**Staphylococcus aureus SAOUHSC_02631 (HTH tetR-type domain-containing protein) [Q2G2W4]**

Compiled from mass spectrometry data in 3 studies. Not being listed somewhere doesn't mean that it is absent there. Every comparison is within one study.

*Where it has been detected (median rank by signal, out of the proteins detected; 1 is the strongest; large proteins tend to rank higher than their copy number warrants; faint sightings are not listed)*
  cultured cells [rank 830 of 1600 (2 studies, 700 to 960)]

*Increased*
  A549 cell infection environment vs TSB medium [ciprofloxacin-resistant Staphylococcus aureus (strain NCTC 8325 background)]: 1.7-fold (n=3)
  A549 cell infection environment vs TSB medium [ciprofloxacin-sensitive Staphylococcus aureus (strain NCTC 8325 background)]: 1.8-fold (n=3)